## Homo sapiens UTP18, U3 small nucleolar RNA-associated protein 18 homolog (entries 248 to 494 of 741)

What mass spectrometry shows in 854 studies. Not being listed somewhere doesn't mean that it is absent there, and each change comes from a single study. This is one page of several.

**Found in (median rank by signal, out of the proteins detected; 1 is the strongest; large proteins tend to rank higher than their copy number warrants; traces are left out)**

• NLF cells; #1800 of 3600 (1 study)
• peripheral blood AML blasts; #2200 of 5500 (1 study)
• EOL-1 cells; #2300 of 5900 (1 study)
• Ewing sarcoma cells; #2500 of 7300 (1 study)
• MOLM-13 cells; #2300 of 5800 (3 studies, 1400 to 2600)
• HT-1080 cells; #2100 of 5000 (5 studies, 1900 to 2400)
• peripheral blood leukemia cells; #2200 of 5600 (3 studies, 2100 to 2300)
• LPS141 cells; #2500 of 6600 (1 study)
• brainstem organoids; #1700 of 3000 (1 study)
• SW48 cells; #1800 of 3400 (1 study)
• WM239A cells; #2600 of 7200 (1 study)
• HaCaT cells; #2500 of 7100 (4 studies, 1100 to 2800)
• NB4 cells; #2100 of 4900 (2 studies, 2000 to 2300)
• NBL-S cells; #1900 of 3900 (1 study)
• MOLT-16 cells; #1800 of 3400 (1 study)
• ME-1 cells; #2300 of 5800 (1 study)
• THP-1 cells (Homo sapiens with Semliki Forest virus); #2100 of 4900 (1 study)
• BT-474 cells; #2700 of 7700 (2 studies, 2600 to 2700)
• glioblastoma cells; #2300 of 5400 (2 studies, 2100 to 2400)
• breast tumor; #2000 of 4400 (2 studies, 1800 to 2300)
• choroid plexus organoids; #2400 of 6300 (1 study)
• SK-N-BE(2) cells; #2500 of 6600 (2 studies, 1000 to 4000)
• Mono-Mac-6 cells; #2400 of 6000 (1 study)
• diffuse intrinsic pontine glioma cells; #1600 of 2600 (1 study)
• OKF6/TERT1 cells; #2000 of 4100 (1 study)
• KG-1a cells; #2400 of 6000 (1 study)
• SUP-T1 cells; #1600 of 2700 (2 studies)
• NCI-H660 cells; #3000 of 9500 (1 study)
• skin fibroblasts; #2700 of 7300 (2 studies, 2100 to 3200)
• CD8+ CAR-T cells; #2500 of 6400 (1 study)
• RPE1 cells; #2200 of 5100 (2 studies, 1900 to 2500)
• Panc 10.05 cells; #2300 of 5500 (1 study)
• MM.1S cells; #2300 of 5600 (8 studies, middle half 2100 to 2900)
• TT cells; #2800 of 8100 (1 study)
• U251 cells; #2500 of 6600 (2 studies, 1700 to 3400)
• colon organoids; #2700 of 7500 (1 study)
• LM2 cells; #2700 of 7400 (1 study)
• A-498 cells; #2300 of 5300 (2 studies)
• OE33 cells; #2300 of 5500 (1 study)
• A673 cells; #2400 of 5900 (2 studies, 1600 to 3200)
• SEM cells; #2800 of 8100 (1 study)
• naive pluripotent stem cells; #2100 of 4300 (1 study)
• low-grade serous ovarian carcinoma cell lines; #2300 of 5500 (1 study)
• UM-UC-3 cells; #2000 of 4100 (2 studies, 1400 to 2700)
• BT-20 cells; #2800 of 8100 (1 study)
• Huh7 cells (Homo sapiens with SARS coronavirus); #2500 of 6500 (1 study)
• CCRF-CEM cells; #1900 of 3600 (1 study)
• SCC-25 cells; #1800 of 3300 (1 study)
• MEL202 R625G-DEG cells; #2800 of 7900 (1 study)
• bone marrow mesenchymal stem cells; #2700 of 7100 (1 study)
• iPSC-derived endothelial cells; #2600 of 6700 (1 study)
• SK-N-SH cells (Homo sapiens with West Nile virus); #1800 of 3200 (1 study)
• AML cells; #2400 of 5800 (4 studies, 2200 to 3200)
• T47D cells; #2500 of 5900 (3 studies, 2300 to 4200)
• cervical squamous cell carcinoma cells; #2600 of 6300 (1 study)
• ML-2 cells; #2400 of 5800 (1 study)
• fibroblasts (Homo sapiens with Human betaherpesvirus 5); #2700 of 6900 (1 study)
• Ewing sarcoma xenograft tumors (Homo sapiens with Mus musculus); #2400 of 5600 (1 study)
• skeletal muscle fibers; #1800 of 3200 (1 study)
• pancreas; #2600 of 6300 (2 studies, 2400 to 2700)
• SK-N-SH cells; #1900 of 3300 (1 study)
• HCT-15 cells; #2400 of 5400 (1 study)
• BJ-5ta cells; #2600 of 6400 (1 study)
• umbilical vein endothelial cells; #2400 of 5400 (5 studies, 1100 to 3500)
• HSMM-C3 cells; #2100 of 4100 (1 study)
• lymphoblastoid cells; #1700 of 2700 (1 study)
• amniotic fluid cells; #1700 of 2700 (1 study)
• HK-2 cells (Homo sapiens with Severe acute respiratory syndrome coronavirus 2); #2200 of 4300 (1 study)
• HFFF-TERT fibroblasts (Homo sapiens with Vaccinia virus); #2800 of 6900 (2 studies, 2600 to 2900)
• MCF7 and T47D cells; #2900 of 7400 (1 study)
• VM-Cub-1 cells; #1600 of 2400 (1 study)
• CaOV3 cells; #2400 of 5000 (1 study)
• cultured breast cell line; #2800 of 6900 (1 study)
• mesenchymal stem cells; #2800 of 6900 (2 studies, 2600 to 2900)
• hTERT RPE-1 cells; #3000 of 7800 (2 studies, 2700 to 3200)
• HEK293T cells (Homo sapiens with Severe acute respiratory syndrome coronavirus 2); #2400 of 5200 (1 study)
• Caco-2 cells (Homo sapiens with Severe acute respiratory syndrome coronavirus 2); #2400 of 5100 (4 studies, 1500 to 3200)
• C-28/I2 cells; #2100 of 3800 (1 study)
• ACH-3P cells; #1700 of 2600 (1 study)
• HepAD38 cells; #2200 of 4400 (1 study)
• iPSC-derived midbrain progenitor cells; #2800 of 6700 (1 study)
• SK-OV-3 cells; #2400 of 4800 (3 studies, 1500 to 3200)
• HPDE cells; #1700 of 2500 (1 study)
• HFFF-TERT fibroblasts; #2800 of 6900 (2 studies, 2600 to 3000)
• VCaP cells; #2700 of 6300 (2 studies, 2100 to 3300)
• HUVEC; #3000 of 7500 (4 studies, 2700 to 3800)
• bone marrow plasma cells; #2200 of 3900 (1 study)
• HFF-1 cells (Homo sapiens with Human betaherpesvirus 5); #2400 of 5100 (1 study)
• N/TERT keratinocytes; #2400 of 4700 (1 study)
• PEER cells; #2000 of 3400 (1 study)
• cholangiocytes; #3000 of 7500 (1 study)
• MRC-5 cells; #2000 of 3500 (1 study)
• fibroblasts (Homo sapiens with Murine respirovirus); #3000 of 7300 (1 study)
• HBEC3-KT cells; #2400 of 4600 (1 study)
• NB1 cells; #3200 of 8300 (2 studies, 2700 to 3600)
• SNU-423 cells; #2800 of 6600 (1 study)
• memory T cells; #2600 of 5500 (1 study)
• H226 cells; #2000 of 3100 (1 study)
• SK-N-SH cells (Homo sapiens with Japanese encephalitis virus); #2000 of 3200 (1 study)
• HPNE cells; #2500 of 4900 (1 study)
• Hep3B2.1-7 cells; #2800 of 6600 (1 study)
• pericytes; #2800 of 6500 (1 study)
• AGS cells; #2600 of 5300 (3 studies, 2500 to 3100)
• IMR-32 cells; #2000 of 3200 (1 study)
• skin tumor; #2900 of 6500 (1 study)
• activated CD4+ T cells; #2100 of 3400 (1 study)
• SK-N-SH cells (Homo sapiens with Severe acute respiratory syndrome coronavirus 2); #2400 of 4600 (1 study)
• EBC-1 cells; #3000 of 7100 (1 study)
• intracellular in epithelial cells (Pseudomonas aeruginosa with Homo sapiens); #2300 of 4200 (1 study)
• HUVEC-CS cells; #2700 of 5900 (1 study)
• SCaBER cells; #2600 of 5400 (1 study)
• H4 cells; #2600 of 5100 (1 study)
• SW1990 cells; #3000 of 7000 (1 study)
• C3A cells; #2100 of 3400 (1 study)
• KM12L4a cells; #2700 of 5600 (1 study)
• AC16 cells (Homo sapiens with Severe acute respiratory syndrome coronavirus 2); #2400 of 4400 (1 study)
• medulloblastoma tumor; #3300 of 8300 (1 study)
• T cells; #2400 of 4600 (4 studies, 1600 to 3600)
• mobilized peripheral blood CD34+ cells; #3300 of 8300 (1 study)
• lymphoma cell lines; #3400 of 9100 (1 study)
• SCC13 cells; #2400 of 4400 (1 study)
• cerebral organoids; #2800 of 6100 (5 studies, 2800 to 3800)
• AML blasts; #2800 of 5800 (2 studies, 2400 to 3100)
• AsPC-1 cells; #2600 of 5300 (2 studies, 2600 to 2700)
• induced regulatory T cells; #2100 of 3500 (1 study)
• fibroblasts (Homo sapiens with human cytomegalovirus); #3000 of 6600 (1 study)
• HPB-ALL cells; #2100 of 3200 (1 study)
• monocyte-derived macrophages; #2900 of 6200 (2 studies, 2200 to 3600)
• KARPAS-45 cells; #2100 of 3400 (1 study)
• HSB-2 cells; #2100 of 3300 (1 study)
• valve interstitial cells; #3200 of 7600 (1 study)
• granulosa cells; #2800 of 5700 (1 study)
• A1847 cells; #2400 of 4400 (1 study)
• cancer-associated fibroblasts; #3000 of 6700 (2 studies, 2100 to 3900)
• VL-17A cells; #2900 of 6100 (1 study)
• glioblastoma primary cells; #2100 of 3200 (1 study)
• hematopoietic stem cells; #2200 of 3500 (1 study)
• Caki-1 cells; #2100 of 3400 (1 study)
• CD34+ bone marrow cells; #2400 of 4100 (1 study)
• 92-1 cells; #2000 of 2900 (1 study)
• HFF-1 cells; #3200 of 7200 (2 studies, 3000 to 3300)
• BxPC-3 cells; #2200 of 3400 (2 studies)
• KURAMOCHI cells; #2700 of 5100 (1 study)
• COR-L24 cells; #3500 of 8500 (1 study)
• A549 cells (Homo sapiens with Severe acute respiratory syndrome coronavirus 2); #2500 of 4500 (3 studies, 2300 to 3400)
• keratinocytes; #2500 of 4300 (3 studies, 1400 to 2900)
• skin organoid epidermis; #3200 of 7100 (1 study)
• Ishikawa cells; #3100 of 6800 (1 study)
• dermal fibroblasts; #3000 of 6200 (4 studies, 2400 to 3900)
• brain endothelial cells; #3500 of 8500 (1 study)
• AMO-1 cells; #2800 of 5300 (1 study)
• DKFZ-BT40 cells; #2900 of 5600 (1 study)
• tonsil; #2700 of 5000 (1 study)
• ALL-SIL cells; #2200 of 3300 (1 study)
• HaCaT cells (Homo sapiens with Human alphaherpesvirus 1); #2900 of 5800 (1 study)
• peripheral blood leukocytes; #2400 of 4100 (1 study)
• CD4+ CAR-T cells; #2700 of 5100 (1 study)
• iPSC-derived macrophages; #3700 of 9100 (1 study)
• leukemic stem/progenitor cells; #3400 of 7800 (1 study)
• CHME3 cells; #2400 of 3800 (1 study)
• Caki-2 cells; #2200 of 3300 (1 study)
• ACHN cells; #2300 of 3400 (1 study)
• MOLT-4 cells; #2900 of 5600 (2 studies, 2600 to 3200)
• HPAC cells; #3000 of 6100 (1 study)
• pericytes (Homo sapiens with Human immunodeficiency virus 1 with Severe acute respiratory syndrome coronavirus 2); #3100 of 6500 (1 study)
• chronic lymphocytic leukemia cells; #2500 of 4000 (2 studies, 2300 to 2600)
• enteroids; #3100 of 6300 (1 study)
• vertebra bone marrow; #2900 of 5400 (1 study)
• peripheral blood mononuclear cells; #3000 of 5900 (3 studies, 2200 to 3300)
• pericytes (Homo sapiens with Severe acute respiratory syndrome coronavirus 2); #3200 of 6500 (1 study)
• ABC-1 cells; #2300 of 3300 (1 study)
• IMR-90 cells; #3400 of 7500 (1 study)
• RPTEC/TERT1 cells; #2500 of 4000 (1 study)
• medulloblastoma; #3500 of 7700 (2 studies, 3200 to 3800)
• AC16 cells; #3200 of 6500 (2 studies, 2800 to 3700)
• induced neurons; #3300 of 6700 (4 studies, 2000 to 4400)
• iPSC-derived myoblasts; #3100 of 5700 (1 study)
• HPAF-II cells; #2900 of 4900 (1 study)
• luminal progenitor cells; #3100 of 5800 (1 study)
• kidney endothelial cells; #3800 of 8500 (1 study)
• ARPE-19 cells; #3700 of 8300 (1 study)
• iPSC-derived neural cells; #3700 of 8300 (1 study)
• endothelial colony forming cells; #3700 of 8300 (1 study)
• liver metastasis; #3500 of 7000 (1 study)
• brain microvascular endothelial cells; #3000 of 5300 (3 studies, 2700 to 3100)
• kidney tubular epithelial cells; #4000 of 9200 (1 study)
• aortic endothelial cells; #3800 of 8600 (1 study)
• SaOS-2 cells; #3000 of 5400 (2 studies, 1600 to 4400)
• iPSC-derived astrocytes; #3500 of 6900 (3 studies, 2400 to 3800)
• CD4+CCR6+ T cells; #3000 of 5000 (1 study)
• iPSC-derived microglia; #3400 of 6700 (2 studies, 3300 to 3500)
• lung endothelial cells; #3900 of 8500 (1 study)
• blastocyst; #3200 of 5800 (1 study)
• colorectal adenoma; #3000 of 5200 (2 studies, 2700 to 3300)
• patient-derived tumoroids; #3400 of 6600 (1 study)
• HFFF-TERT fibroblasts (Homo sapiens with Human betaherpesvirus 5); #3600 of 7000 (2 studies, 3000 to 4100)
• bronchial epithelial cells; #3200 of 5500 (1 study)
• LGG275 astrocytoma cells; #3100 of 5300 (1 study)
• coronary artery endothelial cells; #3000 of 4800 (2 studies, 2700 to 3300)
• pelvis bone marrow; #3200 of 5500 (1 study)
• A549 cells (Homo sapiens with Influenza B virus); #3200 of 5300 (1 study)
• testis; #3300 of 5700 (1 study)
• BT40 cells; #3000 of 4600 (1 study)
• neurons; #3300 of 5800 (1 study)
• aortic smooth muscle cells; #3200 of 5300 (1 study)
• NT2-D1 cells; #3100 of 5000 (1 study)
• MFM223 and MDA-MB-231 cells; #3700 of 6900 (1 study)
• double-positive cells; #3400 of 5800 (1 study)
• endothelial cells; #2900 of 4300 (1 study)
• iPSC-derived cardioids; #3000 of 4600 (1 study)
• metastatic pancreatic ductal adenocarcinoma tumor; #3700 of 7000 (1 study)
• bronchial epithelial cells (Homo sapiens with Severe acute respiratory syndrome-related coronavirus); #3300 of 5400 (1 study)
• exocrine pancreas; #3700 of 6700 (1 study)
• osteoblasts; #3800 of 7100 (1 study)
• intestinal epithelial cell monolayers; #3300 of 5500 (1 study)
• MUTZ-3 cells; #2900 of 4200 (1 study)
• bronchial epithelial cells (Homo sapiens with Severe acute respiratory syndrome coronavirus 2); #3300 of 5400 (1 study)
• iPSC-derived neuronal cells; #4000 of 7600 (1 study)
• lung; #4500 of 9800 (2 studies, 4000 to 5000)
• HFFF2 cells (Homo sapiens with Human betaherpesvirus 5); #3800 of 6800 (1 study)
• liver endothelial cells; #4300 of 8400 (1 study)
• astrocytes; #3500 of 5600 (1 study)
• cardiac endothelial cells; #4300 of 8400 (1 study)
• astrocytes (Homo sapiens with Human immunodeficiency virus 1 with Severe acute respiratory syndrome coronavirus 2); #3500 of 5600 (1 study)
• Capan-2 cells; #3300 of 4900 (1 study)
• microglia; #4000 of 7200 (1 study)
• retinal pigment epithelium; #4000 of 7100 (1 study)
• jejunal enteroids; #4000 of 6700 (1 study)
• colorectal cancer organoids; #3900 of 6300 (2 studies, 3500 to 4300)
• astrocytes (Homo sapiens with Severe acute respiratory syndrome coronavirus 2); #3700 of 5600 (1 study)
• breast; #3800 of 5900 (1 study)
• blood outgrowth endothelial cells; #4500 of 8300 (1 study)
• BT-549 cells; #4200 of 7200 (2 studies, 3700 to 4800)
• iPSC-derived dopaminergic neurons; #4700 of 8800 (1 study)
• KM12SM cells; #4200 of 6700 (1 study)
• ovarian tumor; #4600 of 8100 (2 studies, 3500 to 5700)
• DKFZ-BT66 cells; #3900 of 5700 (1 study)
• prostate cancer organoids; #4400 of 7100 (1 study)
• HFFF2 cells; #4300 of 6700 (1 study)
• esophagus; #4100 of 6000 (1 study)
• OECM-1 cells; #4400 of 6700 (1 study)
• KM12C cells; #4400 of 6800 (1 study)
• pancreatic neuroendocrine neoplasm; #4800 of 7000 (1 study)
• articular chondrocytes; #4900 of 7200 (1 study)

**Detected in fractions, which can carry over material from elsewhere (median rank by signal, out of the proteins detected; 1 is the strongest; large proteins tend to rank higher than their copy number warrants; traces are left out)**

• HEK293 cells, chromatin; #250 of 4500 (1 study)
• U2OS cells, chromatin; #350 of 4400 (2 studies, 230 to 460)
• KBM-7 cells, chromatin; #370 of 3200 (1 study)